Small molecules identified on human skin swabs before and after contact with living spaces

Human skin was swabbed before and after people interacted with their everyday surroundings, and the swab extracts were analysed by untargeted liquid chromatography–tandem mass spectrometry. Compounds were named by matching their fragment spectra to reference libraries, so the list covers only molecules with a good library match. Skin surfaces carry a mix of the body's own secretions, personal care products, food residues and material picked up from touched objects.

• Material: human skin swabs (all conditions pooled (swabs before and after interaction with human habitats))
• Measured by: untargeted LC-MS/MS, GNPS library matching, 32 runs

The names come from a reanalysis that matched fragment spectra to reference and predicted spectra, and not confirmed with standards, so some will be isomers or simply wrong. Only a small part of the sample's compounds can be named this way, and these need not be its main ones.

| compound | runs identified in |
| --- | --- |
| Diethyl azelate | 10/32 |
| Piperine | 9/32 |
| Dexpanthenol | 8/32 |
| Asp-Phe | 7/32 |
| Glu-Tyr | 7/32 |
| Pyroglutamylvaline | 6/32 |
| Glycyl-phenylalanine | 4/32 |
| Azelaic acid | 3/32 |
| Syringaresinol | 3/32 |
| Tyrosyl-proline | 2/32 |

Much of the list is probably not made by the body: dexpanthenol and diethyl azelate are common cosmetic ingredients, and piperine is the pungent compound of black pepper. Syringaresinol is a plant lignin-related phenolic that may come from touched wooden or plant surfaces, though the swab material itself is a possible source. The short dipeptides such as Asp-Phe and Glu-Tyr most likely arise from protein breakdown on the skin surface.